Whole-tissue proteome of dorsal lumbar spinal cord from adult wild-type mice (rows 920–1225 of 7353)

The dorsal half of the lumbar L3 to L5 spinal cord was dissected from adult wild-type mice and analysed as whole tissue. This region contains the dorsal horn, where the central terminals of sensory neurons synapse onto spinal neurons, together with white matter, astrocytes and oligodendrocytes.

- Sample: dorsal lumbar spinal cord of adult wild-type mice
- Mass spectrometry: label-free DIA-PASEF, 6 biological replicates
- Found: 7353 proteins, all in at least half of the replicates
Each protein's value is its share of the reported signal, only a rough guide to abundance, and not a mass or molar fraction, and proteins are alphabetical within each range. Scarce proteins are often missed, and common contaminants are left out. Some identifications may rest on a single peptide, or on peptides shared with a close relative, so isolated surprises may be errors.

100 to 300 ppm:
- Aak1 (AP2-associated protein kinase 1)
- Abhd12 (Lysophosphatidylserine lipase ABHD12)
- Acadm (Medium-chain specific acyl-CoA dehydrogenase, mitochondrial)
- Acat2 (Acetyl-CoA acetyltransferase, cytosolic)
- Acot11 (Acyl-coenzyme A thioesterase 11)
- Acsf2 (Medium-chain acyl-CoA ligase ACSF2, mitochondrial)
- Acsl4 (Long-chain-fatty-acid--CoA ligase 4)
- Actg2 (Actin, gamma-enteric smooth muscle)
- Actn1/Actn4 (Alpha-actinin-1)
- Actn4 (Alpha-actinin-4)
- Actr1b (Beta-centractin)
- Acy1 (Aminoacylase-1)
- Agk (Acylglycerol kinase, mitochondrial)
- Aifm1 (Apoptosis-inducing factor 1, mitochondrial)
- Akr1e2 (1,5-anhydro-D-fructose reductase)
- Alcam (CD166 antigen)
- Aldh7a1 (Alpha-aminoadipic semialdehyde dehydrogenase)
- Ank1 (Ankyrin-1)
- Anp32a (Acidic leucine-rich nuclear phosphoprotein 32 family member A)
- Ap3b2 (AP-3 complex subunit beta-2)
- Apmap (Adipocyte plasma membrane-associated protein)
- Apod (Apolipoprotein D)
- Arf4 (ADP-ribosylation factor 4)
- Arl6ip1 (ADP-ribosylation factor-like protein 6-interacting protein 1)
- Arl6ip5 (PRA1 family protein 3)
- Armc1 (Armadillo repeat-containing protein 1)
- Arnt2 (Aryl hydrocarbon receptor nuclear translocator 2)
- Arpc3 (Actin-related protein 2/3 complex subunit 3)
- Arpc5l (Actin-related protein 2/3 complex subunit 5-like protein)
- Atl1 (Atlastin-1)
- Atp2b4 (Plasma membrane calcium-transporting ATPase 4)
- Atp5mk (ATP synthase F(0) complex subunit k, mitochondrial)
- Atp5pf (ATP synthase peripheral stalk subunit F6, mitochondrial)
- Atp6v1g2 (V-type proton ATPase subunit G 2)
- Bcap31 (B-cell receptor-associated protein 31)
- Blmh (Bleomycin hydrolase)
- Blvra (Biliverdin reductase A)
- Bsn (Protein bassoon)
- Calb1 (Calbindin)
- Camkk2 (Calcium/calmodulin-dependent protein kinase kinase 2)
- Cc2d1b (Coiled-coil and C2 domain-containing protein 1B)
- Ccdc93 (Coiled-coil domain-containing protein 93)
- Cd47 (Leukocyte surface antigen CD47)
- Cda (Cytidine deaminase)
- Cdc37 (Hsp90 co-chaperone Cdc37)
- Chchd6 (MICOS complex subunit Mic25)
- Chl1 (Neural cell adhesion molecule L1-like protein)
- Chmp4b (Charged multivesicular body protein 4b)
- Chordc1 (Cysteine and histidine-rich domain-containing protein 1)
- Clasp2 (CLIP-associating protein 2)
- Cntn2 (Contactin-2)
- Col6a1 (Collagen alpha-1(VI) chain)
- Cops2 (COP9 signalosome complex subunit 2)
- Cops3 (COP9 signalosome complex subunit 3)
- Cops4 (COP9 signalosome complex subunit 4)
- Cops5 (COP9 signalosome complex subunit 5)
- Cops8 (COP9 signalosome complex subunit 8)
- Coq9 (Ubiquinone biosynthesis protein COQ9, mitochondrial)
- Coro1b (Coronin-1B)
- Coro1c (Coronin-1C)
- Cplx1 (Complexin-1)
- Crat (Carnitine O-acetyltransferase)
- Crk (Adapter molecule crk)
- Cryzl2 (Quinone oxidoreductase-like protein 2)
- Csde1 (Cold shock domain-containing protein E1)
- Csnk2b (Casein kinase II subunit beta)
- Ctbp1/Ctbp2 (C-terminal-binding protein 1)
- Cyfip1/Cyfip2 (Cytoplasmic FMR1-interacting protein 1)
- Cyfip2 (Cytoplasmic FMR1-interacting protein 2)
- Dars1 (Aspartate--tRNA ligase, cytoplasmic)
- Dbi (Acyl-CoA-binding protein)
- Dclk1 (Serine/threonine-protein kinase DCLK1)
- Dclk2 (Serine/threonine-protein kinase DCLK2)
- Ddah2 (Putative hydrolase DDAH2)
- Ddx1 (ATP-dependent RNA helicase DDX1)
- Ddx3x/Ddx3y (ATP-dependent RNA helicase DDX3X)
- Ddx5 (Probable ATP-dependent RNA helicase DDX5)
- Decr1 (2,4-dienoyl-CoA reductase [(3E)-enoyl-CoA-producing], mitochondrial)
- Dhrs1 (Dehydrogenase/reductase SDR family member 1)
- Dlg2 (Disks large homolog 2)
- Dlg4 (Disks large homolog 4)
- Dmxl2 (DmX-like protein 2)
- Dnajb2/Dnajb6 (DnaJ homolog subfamily B member 2)
- Dnajc6 (Auxilin)
- Dnpep (Aspartyl aminopeptidase)
- Dpp6 (A-type potassium channel modulatory protein DPP6)
- Dpysl4 (Dihydropyrimidinase-related protein 4)
- Dync1i1 (Cytoplasmic dynein 1 intermediate chain 1)
- Dync1i2 (Cytoplasmic dynein 1 intermediate chain 2)
- Dync1li2 (Cytoplasmic dynein 1 light intermediate chain 2)
- Ehd3 (EH domain-containing protein 3)
- Eif2ak4 (eIF-2-alpha kinase GCN2)
- Eif2b1 (Translation initiation factor eIF2B subunit alpha)
- Eif4a2 (Eukaryotic initiation factor 4A-II)
- Eif4g3 (Eukaryotic translation initiation factor 4 gamma 3)
- Elavl1 (ELAV-like protein 1)
- Elob (Elongin-B)
- Eml2 (Echinoderm microtubule-associated protein-like 2)
- Epn1 (Epsin-1)
- Eprs1 (Bifunctional glutamate/proline--tRNA ligase)
- Esyt1 (Extended synaptotagmin-1)
- Fah (Fumarylacetoacetase)
- Fahd2
- Fgf1 (Fibroblast growth factor 1)
- Fis1 (Mitochondrial fission 1 protein)
- Fkbp4 (Peptidyl-prolyl cis-trans isomerase FKBP4)
- Flot1 (Flotillin-1)
- G6pdx (Glucose-6-phosphate 1-dehydrogenase X)
- Gabarap/Gabarapl1/Gabarapl2 (Gamma-aminobutyric acid receptor-associated protein)
- Galc (Galactocerebrosidase)
- Gars1 (Glycine--tRNA ligase)
- Gclc (Glutamate--cysteine ligase catalytic subunit)
- Gclm (Glutamate--cysteine ligase regulatory subunit)
- Ghitm (Growth hormone-inducible transmembrane protein)
- Gjc3 (Gap junction gamma-3 protein)
- Gk (Glycerol kinase)
- Glrb (Glycine receptor subunit beta)
- Glrx3 (Glutaredoxin-3)
- Gna11 (Guanine nucleotide-binding protein subunit alpha-11)
- Gna13 (Guanine nucleotide-binding protein subunit alpha-13)
- Gnai3 (Guanine nucleotide-binding protein G(i) subunit alpha-3)
- Gnaz (Guanine nucleotide-binding protein G(z) subunit alpha)
- Gnb5 (Guanine nucleotide-binding protein subunit beta-5)
- Golga5 (Golgin subfamily A member 5)
- Gpr37 (Prosaposin receptor GPR37)
- Gpr37l1 (G-protein coupled receptor 37-like 1)
- Gps1 (COP9 signalosome complex subunit 1)
- Grb2 (Growth factor receptor-bound protein 2)
- Grhpr (Glyoxylate reductase/hydroxypyruvate reductase)
- Gsto1 (Glutathione S-transferase omega-1)
- Gstz1 (Maleylacetoacetate isomerase)
- Gyg1 (Glycogenin-1)
- Hapln2 (Hyaluronan and proteoglycan link protein 2)
- Hck (Tyrosine-protein kinase HCK)
- Hdlbp (Vigilin)
- Hmgb1 (High mobility group protein B1)
- Hnrnpdl (Heterogeneous nuclear ribonucleoprotein D-like)
- Hnrnpm (Heterogeneous nuclear ribonucleoprotein M)
- Hp1bp3 (Heterochromatin protein 1-binding protein 3)
- Hsd17b12 (Very-long-chain 3-oxoacyl-CoA reductase)
- Iars2 (Isoleucine--tRNA ligase, mitochondrial)
- Impact (Protein IMPACT)
- Iqcb1 (IQ calmodulin-binding motif-containing protein 1)
- Itpa (Inosine triphosphate pyrophosphatase)
- Kcna1 (Potassium voltage-gated channel subfamily A member 1)
- Kcnab1 (Voltage-gated potassium channel subunit beta-1)
- Khdrbs1 (KH domain-containing, RNA-binding, signal transduction-associated protein 1)
- Kif21a (Kinesin-like protein KIF21A)
- Kif2a (Kinesin-like protein KIF2A)
- Klc1 (Kinesin light chain 1)
- Klc2 (Kinesin light chain 2)
- Kras (GTPase KRas)
- L1cam (Neural cell adhesion molecule L1)
- L2hgdh (L-2-hydroxyglutarate dehydrogenase, mitochondrial)
- Letm1 (Mitochondrial proton/calcium exchanger protein)
- Lgals1 (Galectin-1)
- Lgi1 (Leucine-rich glioma-inactivated protein 1)
- Lmna (Prelamin-A/C)
- Lmnb1 (Lamin-B1)
- Lrpprc (Leucine-rich PPR motif-containing protein, mitochondrial)
- Lta4h (Leukotriene A-4 hydrolase)
- Ly6h (Lymphocyte antigen 6H)
- Lyar (Cell growth-regulating nucleolar protein)
- Mal2 (Protein MAL2)
- Maob (Amine oxidase [flavin-containing] B)
- Map3k19 (Mitogen-activated protein kinase kinase kinase 19)
- Matr3 (Matrin-3)
- Mcts1 (Malignant T-cell-amplified sequence 1)
- Mlc1 (Membrane protein MLC1)
- Mlec (Malectin)
- Mpc2 (Mitochondrial pyruvate carrier 2)
- Mpi (Mannose-6-phosphate isomerase)
- Mrpl43 (Large ribosomal subunit protein mL43)
- Mrps22 (Small ribosomal subunit protein mS22)
- Mtnd5 (NADH-ubiquinone oxidoreductase chain 5)
- Mtx2 (Metaxin-2)
- Myef2 (Myelin expression factor 2)
- Naca
- Nae1 (NEDD8-activating enzyme E1 regulatory subunit)
- Nap1l4 (Nucleosome assembly protein 1-like 4)
- Naprt (Nicotinate phosphoribosyltransferase)
- Ncald (Neurocalcin-delta)
- Ncam2 (Neural cell adhesion molecule 2)
- Ncan (Neurocan core protein)
- Ncs1 (Neuronal calcium sensor 1)
- Nnt (NAD(P) transhydrogenase, mitochondrial)
- Nono (Non-POU domain-containing octamer-binding protein)
- Nqo2 (Ribosyldihydronicotinamide dehydrogenase [quinone])
- Nt5c (5'(3')-deoxyribonucleotidase, cytosolic type)
- Nup107 (Nuclear pore complex protein Nup107)
- Osbpl1a (Oxysterol-binding protein-related protein 1)
- Oxr1 (Oxidation resistance protein 1)
- Pabpc1 (Polyadenylate-binding protein 1)
- Pacsin2 (Protein kinase C and casein kinase substrate in neurons protein 2)
- Paics (Bifunctional phosphoribosylaminoimidazole carboxylase/phosphoribosylaminoimidazole succinocarboxamide synthetase)
- Palm (Paralemmin-1)
- Pcdhga4 (Protocadherin gamma-A4)
- Pcyt2 (Ethanolamine-phosphate cytidylyltransferase)
- Pdcd6 (Programmed cell death protein 6)
- Pdcd6ip (Programmed cell death 6-interacting protein)
- Pdia4 (Protein disulfide-isomerase A4)
- Pdia6 (Protein disulfide-isomerase A6)
- Pdxp (Chronophin)
- Pepd (Xaa-Pro dipeptidase)
- Pex5l (PEX5-related protein)
- Pgm5 (Phosphoglucomutase-like protein 5)
- Phka2 (Phosphorylase b kinase regulatory subunit alpha, liver isoform)
- Phpt1 (14 kDa phosphohistidine phosphatase)
- Pip4k2b (Phosphatidylinositol 5-phosphate 4-kinase type-2 beta)
- Pip5k1c (Phosphatidylinositol 4-phosphate 5-kinase type-1 gamma)
- Plcl1 (Inactive phospholipase C-like protein 1)
- Pld3 (5'-3' exonuclease PLD3)
- Plin3 (Perilipin-3)
- Plpbp (Pyridoxal phosphate homeostasis protein)
- Ppme1 (Protein phosphatase methylesterase 1)
- Ppp1cc (Serine/threonine-protein phosphatase PP1-gamma catalytic subunit)
- Ppp1r7 (Protein phosphatase 1 regulatory subunit 7)
- Ppp2ca (Serine/threonine-protein phosphatase 2A catalytic subunit alpha isoform)
- Ppp2r2a (Serine/threonine-protein phosphatase 2A 55 kDa regulatory subunit B alpha isoform)
- Ppp5c (Serine/threonine-protein phosphatase 5)
- Ppt1 (Palmitoyl-protein thioesterase 1)
- Prdx4 (Peroxiredoxin-4)
- Prkar2a (cAMP-dependent protein kinase type II-alpha regulatory subunit)
- Prkar2b (cAMP-dependent protein kinase type II-beta regulatory subunit)
- Prkcb (Protein kinase C beta type)
- Prkcsh (Glucosidase 2 subunit beta)
- Prune1 (Exopolyphosphatase PRUNE1)
- Psma3 (Proteasome subunit alpha type-3)
- Psmb3 (Proteasome subunit beta type-3)
- Psmc1 (26S proteasome regulatory subunit 4)
- Psmd12 (26S proteasome non-ATPase regulatory subunit 12)
- Psmd2 (26S proteasome non-ATPase regulatory subunit 2)
- Ptgds (Prostaglandin-H2 D-isomerase)
- Rab33b (Ras-related protein Rab-33B)
- Rab5b (Ras-related protein Rab-5B)
- Ranbp1 (Ran-specific GTPase-activating protein)
- Rap2a/Rap2b/Rap2c (Ras-related protein Rap-2a)
- Rasgrf2 (Ras-specific guanine nucleotide-releasing factor 2)
- Rcn2 (Reticulocalbin-2)
- Rpl12 (Large ribosomal subunit protein uL11)
- Rpl13a (Large ribosomal subunit protein uL13)
- Rpl17 (Large ribosomal subunit protein uL22)
- Rpl18a (Large ribosomal subunit protein eL20)
- Rpl24 (Large ribosomal subunit protein eL24)
- Rpl30 (Large ribosomal subunit protein eL30)
- Rpl34 (Large ribosomal subunit protein eL34)
- Rpl35a (Large ribosomal subunit protein eL33)
- Rplp1 (Large ribosomal subunit protein P1)
- Rpn1 (Dolichyl-diphosphooligosaccharide--protein glycosyltransferase subunit 1)
- Rps12 (Small ribosomal subunit protein eS12)
- Rps15a (Small ribosomal subunit protein uS8)
- Rps21 (Small ribosomal subunit protein eS21)
- Rps27/Rps27l (Small ribosomal subunit protein eS27)
- Rps28 (Small ribosomal subunit protein eS28)
- Rps5 (Small ribosomal subunit protein uS7)
- Rrbp1 (Ribosome-binding protein 1)
- Rtcb (RNA-splicing ligase RtcB homolog)
- Sacm1l (Phosphatidylinositol-3-phosphatase SAC1)
- Samm50 (Sorting and assembly machinery component 50 homolog)
- Scamp3 (Secretory carrier-associated membrane protein 3)
- Sdhd (Succinate dehydrogenase [ubiquinone] cytochrome b small subunit, mitochondrial)
- Sec14l2 (SEC14-like protein 2)
- Septin3 (Neuronal-specific septin-3)
- Set (Protein SET)
- Sfpq (Splicing factor, proline- and glutamine-rich)
- Sfxn1 (Sideroflexin-1)
- Sirpa (Tyrosine-protein phosphatase non-receptor type substrate 1)
- Slc25a10 (Mitochondrial dicarboxylate carrier)
- Slc25a25 (Mitochondrial adenyl nucleotide antiporter SLC25A25)
- Slc2a3 (Solute carrier family 2, facilitated glucose transporter member 3)
- Slc9a3r1
- Smap1 (Stromal membrane-associated protein 1)
- Snrpd2 (Small nuclear ribonucleoprotein Sm D2)
- Snrpd3 (Small nuclear ribonucleoprotein Sm D3)
- Sox9 (Transcription factor SOX-9)
- Sptb/Sptbn1 (Spectrin beta chain, erythrocytic)
- Stk39 (STE20/SPS1-related proline-alanine-rich protein kinase)
- Strap (Serine-threonine kinase receptor-associated protein)
- Stx12 (Syntaxin-12)
- Stx1a (Syntaxin-1A)
- Stx7 (Syntaxin-7)
- Stxbp5 (Syntaxin-binding protein 5)
- Suclg2 (Succinate--CoA ligase [GDP-forming] subunit beta, mitochondrial)
- Susd2 (Sushi domain-containing protein 2)
- Tardbp (TAR DNA-binding protein 43)
- Tiprl (TIP41-like protein)
- Tmed10 (Transmembrane emp24 domain-containing protein 10)
- Tmx2 (Thioredoxin-related transmembrane protein 2)
- Tollip (Toll-interacting protein)
- Tpm4 (Tropomyosin alpha-4 chain)
- Trim2 (Tripartite motif-containing protein 2)
- Tsn (Translin)
- Tubb6 (Tubulin beta-6 chain)
- Twf1 (Twinfilin-1)
- Txnrd1 (Thioredoxin reductase 1, cytoplasmic)
- Ube2d2 (Ubiquitin-conjugating enzyme E2 D2)
- Ube2o ((E3-independent) E2 ubiquitin-conjugating enzyme UBE2O)
- Ube2v2 (Ubiquitin-conjugating enzyme E2 variant 2)
- Ugp2 (UTP--glucose-1-phosphate uridylyltransferase)
- Upf1 (Regulator of nonsense transcripts 1)
- Vamp3 (Vesicle-associated membrane protein 3)
- Vars1 (Valine--tRNA ligase)
- Vps26b (Vacuolar protein sorting-associated protein 26B)
- Vps29 (Vacuolar protein sorting-associated protein 29)
- Wdr7 (WD repeat-containing protein 7)
- Ykt6 (Synaptobrevin homolog YKT6)